Neurospora crassa Ketol-acid reductoisomerase, mitochondrial (ilv-2)

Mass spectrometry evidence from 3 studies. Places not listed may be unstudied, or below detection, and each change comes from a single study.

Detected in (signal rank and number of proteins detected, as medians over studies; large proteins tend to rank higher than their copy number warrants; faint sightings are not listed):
* cultured cells  no. 58 of 3200 (2 studies, 17 to 99)
* mycelium  no. 95 of 3600 (1 study)
* conidia  no. 95 of 3600 (1 study)